Title: enoyl-CoA hydratase (PP_2217), Pseudomonas putida [Q88KS2]

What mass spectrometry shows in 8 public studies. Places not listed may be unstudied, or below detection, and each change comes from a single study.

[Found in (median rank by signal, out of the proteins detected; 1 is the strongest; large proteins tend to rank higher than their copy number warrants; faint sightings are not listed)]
- cultured cells; no. 410 of 2100 (8 studies, middle half 350 to 520)

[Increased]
- isoprenol vs no isoprenol, in Pseudomonas putida KT2440 strain HGL0496 cultured in M9 glucose medium: 1.9x (n=3)
- isoprenol vs no isoprenol, in Pseudomonas putida KT2440 strain HGL0500 cultured in M9 glucose medium: 1.5x (n=3)
- isoprenol vs no isoprenol, in Pseudomonas putida KT2440 strain HGL0640 cultured in M9 glucose medium: 13x (n=3)